## Plasmodium falciparum PF3D7_0106700 (Small ribosomal subunit assembling AARP2 protein)

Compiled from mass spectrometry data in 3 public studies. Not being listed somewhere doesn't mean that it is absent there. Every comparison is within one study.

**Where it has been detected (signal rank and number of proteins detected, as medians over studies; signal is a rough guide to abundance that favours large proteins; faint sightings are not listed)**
- cultured cells  no. 1500 of 3800 (2 studies, 1100 to 1900)
- asexual blood stage (Plasmodium falciparum with Homo sapiens)  no. 2000 of 5900 (1 study)
- gametocytes  no. 1800 of 4300 (1 study)